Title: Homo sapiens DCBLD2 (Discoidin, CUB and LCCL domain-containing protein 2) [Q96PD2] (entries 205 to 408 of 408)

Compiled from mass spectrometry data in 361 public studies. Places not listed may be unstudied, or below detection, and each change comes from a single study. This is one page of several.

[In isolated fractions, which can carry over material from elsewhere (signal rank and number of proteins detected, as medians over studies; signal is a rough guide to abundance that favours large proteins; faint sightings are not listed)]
- PC-3 cells, extracellular vesicles | rank 170 of 670 (1 study)
- H1975 cells, culture medium | rank 170 of 640 (1 study)
- 786-O cells, extracellular vesicles | rank 200 of 690 (1 study)
- glioma cells, extracellular vesicles | rank 240 of 980 (1 study)
- ARPE-19 cells, extracellular vesicles | rank 350 of 1700 (1 study)
- PANC-1 cells, culture medium | rank 300 of 1200 (1 study)
- HCT116 cells, membranes | rank 480 of 3100 (2 studies, 330 to 630)
- SK-N-AS cells, plasma membrane | rank 580 of 4400 (1 study)
- MIA PaCa-2 cells, cell surface | rank 340 of 1300 (1 study)
- HF-TERT fibroblasts, cell surface (Homo sapiens with human cytomegalovirus) | rank 410 of 1700 (1 study)
- trophectoderm stem cells, extracellular vesicles | rank 470 of 2300 (1 study)
- HCT116 cells, culture medium | rank 500 of 2400 (2 studies, 460 to 550)
- ARPE-19 cells, late endosomes | rank 520 of 2400 (1 study)
- SEM cells, cell surface | rank 520 of 2400 (1 study)
- glioblastoma cells, mitochondria-associated membranes | rank 940 of 7500 (1 study)
- TOM-1 cells, cell surface | rank 560 of 2300 (1 study)
- mesenchymal stromal cells, extracellular vesicles | rank 630 of 2200 (1 study)
- SH-SY5Y cells, cell surface | rank 680 of 2300 (1 study)
- Man-13 embryonic stem cells, culture medium | rank 680 of 2300 (1 study)
- plasma cells, cell surface | rank 880 of 3500 (1 study)
- SW480 cells, culture medium | rank 1100 of 5100 (1 study)
- colorectal cancer cell lines, culture medium | rank 1100 of 4100 (1 study)
- iPSC-derived astrocytes, extracellular vesicles (Homo sapiens with JC polyomavirus) | rank 1000 of 3600 (1 study)
- HCT116 cells, nucleus | rank 1300 of 4700 (1 study)
- engineered vascular tissue, soluble extract | rank 2100 of 8100 (1 study)

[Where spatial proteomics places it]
- plasma membrane | U2OS cells, Flp-In 293 cells, HFFF2 cells, fibroblasts, NCI-H322 cells, HEK293 cells, SGBS preadipocytes, A549 cells

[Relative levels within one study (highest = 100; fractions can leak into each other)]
- central nervous system cancer cell lines 100, pleura cancer cell lines 87, biliary tract cancer cell lines 85, thyroid cancer cells 71, down to haematopoietic and lymphoid cancer cell lines 6
- hCMEC/D3 cells plasma membrane 100, hCMEC/D3 cells crude membranes 61, HBMEC/ciB cells plasma membrane 25, HBMEC/ciB cells crude membranes 19
- BT-549 cells 100, HCC1954 cells 56, HCC70 cells 37, HCC1937 cells 31, down to LCC2 cells 15
- SUM149PT cells 100, MDA-MB-157 cells 74, HCC38 cells 47, HCC1143 cells 40, down to T47D cells 26
- BT-549 cells 100, MDA-MB-231 cells 89, HCC1937 cells 48, MDA-MB-468 cells 35, down to HCC2157 cells 25
- foreskin fibroblasts 100, induced pluripotent stem cells 37, embryoid bodies 34
- foreskin fibroblasts 100, embryoid bodies 97, embryonic stem cells 54
- foreskin fibroblasts 100, embryoid bodies 51, embryonic stem cells 50
- TOM-1 cells cell surface 100, SEM cells cell surface 75, REH cells cell surface 27, SUP-B15 cells cell surface 11, down to BEL-1 cells cell surface 4
- SU.86.86 cells 100, COR-L24 cells 19, KYSE-270 cells 10
- fractions of trophectoderm stem cells: extracellular vesicles 100, whole 14, nanovesicles 14
- RPE1 cells 100, HCT116 cells 86, U2OS cells 45, HEK293T cells 11
- HLF cells 100, HLE cells 87, SNU-387 cells 46, PH5CH hepatocytes 34, down to HuH-1 cells 1
- SK-MEL-147 cells 100, NCI-H1975 cells 54, BLM cells 29, SK-MEL-2 cells 26, down to NCI-H2030 cells 13
- colorectal cancer cell lines culture medium 100, cancer-associated fibroblasts culture medium 62, lung cancer cell lines culture medium 49, pancreatic cancer cell lines culture medium 42
- Panc 10.05 cells 100, HPAC cells 50, SW1990 cells 43, AsPC-1 cells 40, down to PANC-1 cells 1
- HLF cells 100, HLE cells 88, SNU-387 cells 46, PH5CH cells 34, down to HuH-1 cells 1
- NCI-H1975 cells culture medium 100, NCI-H1437 cells culture medium 8, NCI-H23 cells culture medium 7
- astrocytes membranes 100, GIN31 cells membranes 62, GIN8 cells membranes 48, GIN28 cells membranes 31
- JHOC-5 cells 100, ES-2 cells 53, KURAMOCHI cells 45, CaOV3 cells 40, down to NIH:OVCAR-3 cells 30
- fractions of HEK293T cells: SEC61b-positive ER membrane vesicles 100, microsomes 9, whole 5
- fractions of MDA-MB-231 cells: small extracellular vesicles 100, large extracellular vesicles 58, motile vesicles 53, blebbisomes 47

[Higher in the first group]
- LIN28B siRNA vs non-targeting control siRNA, in human Daoy medulloblastoma cells: 1.6× (n=3)
- 14 days of differentiation (PBS) vs undifferentiated, in human neural stem cells differentiated in culture for 14 days vs human neural stem cells in culture: 1.6× (n=3)
- embryoid body differentiation vs undifferentiated stem cells, in embryoid bodies differentiated from human H9 embryonic stem cells vs human H9 embryonic stem cells: 1.8× (n=3)
- chloroquine vs untreated, in human Hap1 cells: 2.4× (n=2)
- chloroquine vs untreated, both DDI2 knockout, in human Hap1 cells: 2.5× (n=2)
- LYSET knockout vs wild type, in lysosomes purified from human HEK293T cells: 6.4× (n=3)
- PNPLA3-I148M vs wild-type PNPLA3, both treated with oleic acid for 16 h, in human Hep3B hepatoma cells with endogenous PNPLA3 (HiBiT-tagged): 1.5× (n=8)
- PRMT6 knockout vs none, both in JMJD5 knockout cells, in human HepG2 cells: 1.9× (n=3)
- MG132 (from 2 h after infection) vs no MG132, in vaccinia virus infection at 12 h, in human HFFF-TERT fibroblasts: 1.4× (n=3)
- CD44 siRNA knockdown vs control, in human Hs578T breast cancer cells: 1.5× (n=3)
- 10 mM FAC vs untreated, in human Huh7 hepatoma cells: 1.8× (n=4)
- 10 mM FAC with copper vs untreated, in human Huh7 hepatoma cells: 1.7× (n=4)
- day 7 of neuronal induction vs undifferentiated iPSCs, in human iPSC-derived cells carrying doxycycline-inducible NGN2, cultured feeder-free: 4.1× (n=3)
- day 14 of neuronal induction vs undifferentiated iPSCs, in human iPSC-derived cells carrying doxycycline-inducible NGN2, cultured feeder-free: 2.9× (n=3)
- day 9 of differentiation vs day 0 iPSCs, in human Ff-I01 iPSCs differentiated into hepatocyte-like cells in 2D culture: 2.3× (n=3)
- day 11 of differentiation vs day 0 iPSCs, in human Ff-I01 iPSCs differentiated into hepatocyte-like cells in 2D culture: 2.3× (n=3)
- day 13 of differentiation vs day 0 iPSCs, in human Ff-I01 iPSCs differentiated into hepatocyte-like cells in 2D culture: 3.2× (n=3)
- erdafitinib-resistant vs parental, in human JMSU1 bladder cancer cells: 4.7× (n=3)
- chronic BRAF-inhibitor resistant vs parental, both DMSO-treated, in human K029A melanoma cells: 10× (n=3)
- day 15 of differentiation vs day 0, wild type, in human LUHMES cells differentiated towards neurons in culture: quantified only in WT day 15 (n=3)
- A-83-01 vs no inhibitor, both with TGFb, in human LX2 hepatic stellate cells: 1.8× (n=3)
- transformed M1B26 cells vs MCF10A cells, in FACS-sorted green-labelled human M1B26 cells (transformed MCF10A derivative) vs FACS-sorted red-labelled human MCF10A breast epithelial cells: 1.7× (n=5)
- PLXNB2 siRNA knockdown vs control siRNA, both as clusters, in human MDA-MB-231 breast cancer cells: 1.7× (n=3)
- palbociclib (7 days) vs DMSO, in serum-containing medium, in human MDA-MB-231 breast cancer cells: 1.5× (n=2)
- radioresistant vs parental (radiosensitive), in human MDA-MB-231 triple-negative breast cancer cells: 1.5× (n=3)
- RMC-7977 (168 h) vs DMSO, in human PANC-1 pancreatic cancer cells: 1.6× (n=3)
- 500 nM brequinar (7 days) vs DMSO, in human PaTu-8902 pancreatic cancer cells: 1.7× (n=3)
- PC3 prostate cancer cells vs benign RWPE-1 cells, both in MEM, in human PC3 prostate cancer cells vs human RWPE-1 benign prostate epithelial cells: quantified only in PC3 (n=3)
- 48 h after enzymatic dissociation vs undissociated monolayer, in human induced pluripotent stem cell-derived retinal pigment epithelium monolayers: 2.2× (n=3)
- differentiation for 10 days vs undifferentiated, wild type, in human SH-SY5Y neuroblastoma cells: 2.9× (n=3)
- EZH2 inhibitor vs DMSO, in human SU-DHL-6 diffuse large B cell lymphoma cells: 1.6× (n=4)
- DOT1L inhibitor plus EZH2 inhibitor vs DMSO, in human SU-DHL-6 diffuse large B cell lymphoma cells: 1.6× (n=4)
- chloroquine vs untreated, both in MAP1LC3B knockout, in small extracellular vesicles from human triple-negative breast cancer cells: 1.4× (n=2)
- temozolomide for 21 days vs untreated, in human U251 glioblastoma cells under continuous temozolomide treatment: 1.5× (n=5)
- H2O2 (60 min) vs untreated, in chromatin fraction of human U2OS cells: 2× (n=4)
- 100 mM ethanol for 48 h vs untreated, in human VL-17A cells (HepG2 derivative overexpressing alcohol dehydrogenase and CYP2E1): 2.2× (n=5)

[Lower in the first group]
- vemurafenib (24 h) vs untreated, in human A375 melanoma cells: 1.7× (n=3)
- CR-1-31-B (10 nM, 36 h) vs DMSO, in BRAF-inhibitor-resistant human A375R melanoma cells selected with PLX4032: 1.7× (n=4)
- actinomycin D + nutlin-3a vs untreated, in human A549 lung carcinoma cells (lysate): 3.4× (n=3)
- PR8 virus with NS1 F103/M106 infection vs mock, in human A549 cells: 1.6× (n=6)
- RTCB knockout vs non-targeting control, both pre-treated with interferon alpha, in human A549 lung adenocarcinoma cells pre-treated with interferon alpha: 1.5× (n=4)
- influenza A virus infection (18 h) vs mock, in human A549 cells: 3.3× (n=3)
- about 26 weeks vs about 20 weeks of gestation, in albumin-depleted amniotic fluid from pregnant women: 1.4× (n=7)
- LPS (24 h) vs untreated, in differentiated polarized monolayers of human ARPE-19 cells: 1.3× (n=3)
- rosiglitazone vs solvent control, in adipocytes differentiated in culture from stromal vascular fraction cells of human subcutaneous adipose tissue: 1.6× (n=7)
- Sendai virus (8 h) vs uninfected, in human fibroblast cells: 1.6× (n=2)
- vaccinia virus infection (18 h) vs mock, in human HFFF-TERT fibroblasts, cell-surface glycoprotein enrichment: 1.4× (n=2)
- 15 h (M/early G1) vs 0 h after release from palbociclib arrest, in human hTERT-RPE-1 cells synchronised with palbociclib: 1.4× (n=2)
- day 8 vs day 0 of neuronal differentiation, in H9 human embryonic stem cells differentiating into induced neurons by NGN2 induction: 1.6× (n=2)
- day 10 vs day 0 of neuronal differentiation, in H9 human embryonic stem cells differentiating into induced neurons by NGN2 induction: 1.7× (n=2)
- day 12 vs day 0 of neuronal differentiation, in H9 human embryonic stem cells differentiating into induced neurons by NGN2 induction: 1.7× (n=2)
- iPSC 201B7 vs parental dermal fibroblasts, in human induced pluripotent stem cells 201B7 vs human dermal fibroblasts HDF1388 in culture: 2× (n=3)
- day 3 of neuronal differentiation vs undifferentiated iPSCs, in human KOLF2.1J iPSCs differentiated into neurons in culture: 1.6× (n=5)
- day 7 of neuronal differentiation vs undifferentiated iPSCs, in human KOLF2.1J iPSCs differentiated into neurons in culture: 1.5× (n=5)
- basal-out suspension culture vs Matrigel culture, both in differentiation medium for 6 days, in human jejunal enteroids derived from adult stem cells: quantified only in Matrigel enteroids (n=4)
- apical-out suspension culture vs Matrigel culture, both in differentiation medium for 6 days, in human jejunal enteroids derived from adult stem cells: quantified only in Matrigel enteroids (n=4)
- pitavastatin plus GGPP vs pitavastatin alone, in BRAF-inhibitor resistant cells, in human K029A melanoma cells: 1.3× (n=3)
- PUM2 siRNA vs non-targeting siRNA, in human KGN granulosa tumor cells: 1.5× (n=3)
- differentiation day 1 (24 h) vs proliferating myoblasts (day -1), in immortalized human KM155C25 skeletal muscle satellite cells: 1.8× (n=3)
- differentiation day 2 (48 h) vs proliferating myoblasts (day -1), in immortalized human KM155C25 skeletal muscle satellite cells: 2.6× (n=3)
- differentiation day 3 (72 h) vs proliferating myoblasts (day -1), in immortalized human KM155C25 skeletal muscle satellite cells: 3.2× (n=3)
- differentiation day 4 (96 h) vs proliferating myoblasts (day -1), in immortalized human KM155C25 skeletal muscle satellite cells: 3.5× (n=3)
- 25% cell-free amniotic fluid vs serum-free medium alone, in human LX2 hepatic stellate cells: 1.8× (n=3)
- TGFb vs serum-free medium alone, in human LX2 hepatic stellate cells: 1.7× (n=3)
- long-term estrogen-deprived (LTED) vs parental, both serum-starved and unstimulated, in human MCF7 breast cancer cells: quantified only in parental 0 min (n=3)
- Melbourne Medium vs conventional DMEM, both in 2D culture, in human MDA-MB-231 breast cancer cells: 1.8× (n=4)
- day 2 vs day 0 of adipogenic induction, no inhibitor, in human mesenchymal stem cells during induced adipogenic differentiation: 2.3× (n=3)
- IFN-γ (48 h) vs no IFN-γ, both with negative control siRNA, in human NCI-H1944 lung adenocarcinoma cells: 1.7× (n=3)
- IFN-γ (48 h) vs no IFN-γ, both with PTP4A1 siRNA, in human NCI-H1944 lung adenocarcinoma cells: 1.3× (n=3)
- crenolanib vs PDGFB, in conditioned medium of human pancreatic stellate cells: 1.8× (n=3)
- β-boswellic acid (50 µM, 48 h) vs untreated, in human PC-3 prostate cancer cells: 1.7× (n=3)
- day 3 vs day 0 of neuronal induction, 2D culture, in human ReNcell neural stem cells differentiated into neurons: 2.3× (n=2)
- day 8 vs day 0 of neuronal induction, 2D culture, in human ReNcell neural stem cells differentiated into neurons: 4.1× (n=2)
- day 18 vs day 0 of neuronal induction, 2D culture, in human ReNcell neural stem cells differentiated into neurons: 5.7× (n=2)
- day 3 vs day 0 of neuronal induction, 3D culture, in human ReNcell neural stem cells differentiated into neurons: 3.4× (n=2); this study has 2 more such comparisons
- 10 µM TBBPA vs DMSO (8 days), in in vitro differentiated human SGBS adipocytes: 1.8× (n=4)
- 10 µM TBBPS vs DMSO (8 days), in in vitro differentiated human SGBS adipocytes: 1.8× (n=4)
- 10 µM TCBPS vs DMSO (8 days), in in vitro differentiated human SGBS adipocytes: 1.6× (n=4)
- MVA infection (12 h) vs mock-infected (12 h), in PMA-differentiated human THP-1 macrophages: 1.7× (n=2)
- MVA infection with cytosine arabinoside (12 h) vs mock-infected (12 h), in PMA-differentiated human THP-1 macrophages: 1.9× (n=2)
- heat-inactivated MVA (12 h) vs mock-infected (12 h), in PMA-differentiated human THP-1 macrophages: 2× (n=2)
- 10 µM L41 (72 h) vs untreated, in human U251 glioblastoma cells: 1.6× (n=3)
- temozolomide for 3 days vs untreated, in human U251 glioblastoma cells under continuous temozolomide treatment: 1.6× (n=5)

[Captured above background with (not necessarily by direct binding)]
- mycBirA*-Rab11a vs mycBirA* alone, in streptavidin pull-downs from human A2780 ovarian cancer cells expressing mycBirA*: quantified only in Rab11a (n=4)
- mycBirA*-Rab25 vs mycBirA* alone, in streptavidin pull-downs from human A2780 ovarian cancer cells expressing mycBirA*: quantified only in Rab25 (n=4)
- wild-type KRAS PhastID pull-down vs no-bait control, in PhastID proximity-labeling streptavidin pull-downs from human A549 cells: quantified only in KRAS WT bait (n=3)
- KRAS G12C PhastID pull-down vs no-bait control, in PhastID proximity-labeling streptavidin pull-downs from human A549 cells: quantified only in KRAS G12C bait (n=3)
- KRAS G12D PhastID pull-down vs no-bait control, in PhastID proximity-labeling streptavidin pull-downs from human A549 cells: quantified only in KRAS G12D bait (n=3)
- KRAS G12V PhastID pull-down vs no-bait control, in PhastID proximity-labeling streptavidin pull-downs from human A549 cells: quantified only in KRAS G12V bait (n=3)
- CD9-TurboID vs cytosolic TurboID, 60 min biotin, in streptavidin pull-downs of biotinylated proteins from CD9-knockout human A549 lung epithelial cells: 43× (n=3)
- CD9-TurboID vs cytosolic TurboID, 240 min biotin, in streptavidin pull-downs of biotinylated proteins from CD9-knockout human A549 lung epithelial cells: 54× (n=3)
- biotin-labelled surface pull-down vs no-biotin control, in surface-biotinylated proteins from immortalized human astrocyte cell line: quantified only in Astro biotin (n=3)
- anti-PD-L1 proximity biotinylation pull-down vs IgG1 isotype control, in streptavidin pull-downs of surface proximity-biotinylated proteins from human BLM melanoma cells: 3.9× (n=3)
- x-alk-TA probe with UV vs without UV, in neutravidin pull-downs of clicked probe-labeled proteins from human epithelial cancer cells: quantified only in x-alk-TA UV (n=4)
- LYN-miniTurbo pull-down vs GFP-miniTurbo, both DMSO, in streptavidin pull-downs of miniTurbo proximity labelling in human Flp-In T-REx 293 cells: 4.7× (n=3)
- biotinylated glycoproteins vs non-biotinylated background, parental cells, in cell surface of human 293T cells: 680× (n=4)
- biotinylated glycoproteins vs non-biotinylated background, TECPR2 mutant cells, in cell surface of human 293T cells: 500× (n=4)
- biotin-labelled surface pull-down vs no-biotin control, in surface-biotinylated proteins from human NCH82 glioblastoma cells: quantified only in NCH82 biotin (n=3)
- BirA*-KRasG12V pull-down vs BirA* alone, cells on plastic dishes, in streptavidin pull-downs from a human pancreatic cell line (KP4, Suit-2 or h6c7) expressing BirA* constructs: quantified only in KRas plastic (n=3)
- basolateral biotinylated pull-down vs non-biotinylated background, in NeutrAvidin pull-downs from polarized human T84 cell monolayers on transwell inserts: 2.2× (n=4)
- biotin-labelled surface pull-down vs no-biotin control, in surface-biotinylated proteins from human U-87 MG glioblastoma cells: quantified only in U87 biotin (n=3)
- surface-biotinylated capture vs control capture, normoxia, in streptavidin pull-downs from human U87MG glioma cells: 320× (n=3)
- surface-biotinylated capture vs control capture, hypoxia, in streptavidin pull-downs from human U87MG glioma cells: quantified only in Surface hypoxia (n=3)
- endocytosed biotinylated capture vs control capture, normoxia, in streptavidin pull-downs from human U87MG glioma cells: 120× (n=3)
- endocytosed biotinylated capture vs control capture, hypoxia, in streptavidin pull-downs from human U87MG glioma cells: quantified only in Endocytosed hypoxia (n=3)
- FRS2-APEX2 pull-down vs FRS2-mNeonGreen no-APEX control, in serum-free medium, in streptavidin pull-downs of biotin-phenol-labeled proteins from human UW228 medulloblastoma cells expressing FRS2 fusions: 5× (n=3)

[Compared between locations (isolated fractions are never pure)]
- fibroblasts vs iPSCs, in Homo sapiens: 2.5× higher (n=3)
- foreskin fibroblasts vs H9 embryonic stem cells, in Homo sapiens: 1.8× higher (n=3)
- foreskin fibroblasts vs HS980 embryonic stem cells, in Homo sapiens: 1.9× higher (n=3)
- HBMEC/ciB vs hCMEC/D3 plasma membrane, in Homo sapiens plasma membrane: 3.8× lower (n=3)
- plasma membrane vs crude membrane in hCMEC/D3 cells, in Homo sapiens hCMEC/D3 cells: 1.6× higher (n=3)
- HCT116 vs HCT15 cells, both with BSA vehicle, in Homo sapiens: 8× higher (n=6)
- HepG2 cells vs PH5CH hepatocytes, in Homo sapiens: 4.1× lower (n=3)
- HLE cells vs PH5CH hepatocytes, in Homo sapiens: 2.5× higher (n=3)
- MoVes vs small EVs, in extracellular vesicles from human MDA-MB-231 breast cancer cells: 1.8× lower (n=3)
- small extracellular vesicles vs cell lysate, in human SW480 colorectal cancer cells: quantified only in SW480 sEV (n=3)
- small extracellular vesicles vs cell lysate, in human SW620 colorectal cancer cells: quantified only in SW620 sEV (n=3)
- large extracellular vesicles vs cell lysate, in human SW620 colorectal cancer cells: quantified only in SW620 lEV (n=3)
- extracellular vesicles vs whole cell lysate, in Homo sapiens trophectoderm stem cells: 7.6× higher (n=6)

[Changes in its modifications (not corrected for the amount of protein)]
- S598 phosphorylation (Q96PD2): hypoxia and glucose deprivation vs normoxia and glucose-replete, in human 5637 bladder cancer cells: 1.5× higher (n=3)
- S598 phosphorylation (Q96PD2): 10% serum (10 min) vs untreated, in human ML-1 cells: 1.6× higher (n=4)
- S598 phosphorylation (Q96PD2): cisplatin for 24 h vs untreated, V5 control cells, in human OVCAR5 ovarian cancer cells: 2.9× lower (n=4)
- S598 phosphorylation (Q96PD2): cisplatin for 24 h vs untreated, V5-CT45 cells, in human OVCAR5 ovarian cancer cells: 2.1× lower (n=4)
- S598 phosphorylation (Q96PD2): LB-100 (4 µM, 12 h) vs untreated, in human SW-480 colorectal adenocarcinoma cells: 2.7× higher (n=4)
- S599 phosphorylation (Q96PD2): cisplatin for 24 h vs untreated, V5-CT45 cells, in human OVCAR5 ovarian cancer cells: 3.9× lower (n=4)
- S600 phosphorylation (Q96PD2): cisplatin for 24 h vs untreated, V5 control cells, in human OVCAR5 ovarian cancer cells: 3.6× lower (n=4)
- S600 phosphorylation (Q96PD2): cisplatin for 24 h vs untreated, V5-CT45 cells, in human OVCAR5 ovarian cancer cells: 5.5× lower (n=4)
- S600 phosphorylation (Q96PD2): USP7 inhibitor (4 h) vs untreated, in human retinal pigment epithelial cells: 1.4× higher (n=2)
- S606 phosphorylation (Q96PD2): Salmonella infection (30 min) vs uninfected, in human HCT116 cells: 3.3× higher (n=3)
- S606 phosphorylation (Q96PD2): Salmonella infection for 2 h vs 30 min, in human HCT116 cells: 2.4× lower (n=3)
- S606 phosphorylation (Q96PD2): cisplatin for 24 h vs untreated, V5 control cells, in human OVCAR5 ovarian cancer cells: 2.4× lower (n=4)
- S606 phosphorylation (Q96PD2): cisplatin for 24 h vs untreated, V5-CT45 cells, in human OVCAR5 ovarian cancer cells: 3.1× lower (n=4)
- S606 phosphorylation (Q96PD2): LB-100 (4 µM, 12 h) vs untreated, in human SW-480 colorectal adenocarcinoma cells: 2.5× higher (n=4)
- S720 phosphorylation (Q96PD2): 10% serum (10 min) vs untreated, in human cardiac myocytes (HCM) in culture: 71× higher (n=4)
- S720 phosphorylation (Q96PD2): Salmonella infection (30 min) vs uninfected, in human HCT116 cells: 2.4× higher (n=3)
- S720 phosphorylation (Q96PD2): Salmonella infection for 2 h vs 30 min, in human HCT116 cells: 1.7× lower (n=3)
- S720 phosphorylation (Q96PD2): 10% serum (10 min) vs untreated, in human ML-1 cells: 19× higher (n=4)
- S724 phosphorylation (Q96PD2): Salmonella infection (30 min) vs uninfected, in human HCT116 cells: 1.6× higher (n=3)
- S724 phosphorylation (Q96PD2): Salmonella infection (2 h) vs uninfected, in human HCT116 cells: 1.5× higher (n=3)
- S724 phosphorylation (Q96PD2): USP7 inhibitor (2 h) vs untreated, in human retinal pigment epithelial cells: 1.4× lower (n=3)
- S724 phosphorylation (Q96PD2): USP7 inhibitor (4 h) vs untreated, in human retinal pigment epithelial cells: 1.4× lower (n=2)
- S724 phosphorylation (Q96PD2): 10 µM L41 (72 h) vs untreated, in human U251 glioblastoma cells: 1.8× lower (n=4)
- S727 phosphorylation (Q96PD2): okadaic acid vs untreated, in human retinal pigment epithelial cells: 1.9× higher (n=3)
- S727 phosphorylation (Q96PD2): 10 µM L41 (72 h) vs untreated, in human U251 glioblastoma cells: 1.7× lower (n=4)
- T593 phosphorylation (Q96PD2): DYRK1A(WT)-SFB overexpression vs parental, in human RPE-1 retinal pigment epithelial cells: 1.5× lower (n=4)
- T593 phosphorylation (Q96PD2): kinase-dead DYRK1A(K188R)-SFB vs wild-type DYRK1A-SFB overexpression, in human RPE-1 retinal pigment epithelial cells: 1.5× higher (n=4)
- T593 phosphorylation (Q96PD2): LB-100 (4 µM, 12 h) vs untreated, in human SW-480 colorectal adenocarcinoma cells: 2.6× higher (n=4)
- T717 phosphorylation (Q96PD2): 10% serum (10 min) vs untreated, in human ML-1 cells: 2× lower (n=4)
- Y565 phosphotyrosine (Q96PD2): ETC-159 (56 h) vs vehicle, in orthotopic xenograft tumours of human HPAF-II pancreatic cancer cells in NSG mice: 1.7× higher (n=5)
- Y597 phosphotyrosine (Q96PD2): ETC-159 (56 h) vs vehicle, in orthotopic xenograft tumours of human HPAF-II pancreatic cancer cells in NSG mice: 1.6× lower (n=5)
- Y621 phosphorylation (Q96PD2): 10% serum (10 min) vs untreated, in human cardiac myocytes (HCM) in culture: 2× lower (n=4)
- Y621 phosphorylation (Q96PD2): 10% serum (10 min) vs untreated, in human HaCaT cells: 5.1× lower (n=4)
- Y621 phosphorylation (Q96PD2): 10% serum (10 min) vs untreated, in human ML-1 cells: 3.5× lower (n=4)
- Y715 phosphorylation (Q96PD2): imatinib-resistant ImR vs parental K562, both drug-free, in human K562 chronic myeloid leukemia cells and their imatinib-resistant derivative ImR: 2.4× higher (n=4)
- Y732 phosphorylation (Q96PD2): PTPRK knockout vs wild type, in human MCF10A cells, confluent, 24 h after medium change: 2× higher (n=3)
- Y750 phosphorylation (Q96PD2): 10% serum (10 min) vs untreated, in human cardiac myocytes (HCM) in culture: 2.4× lower (n=4)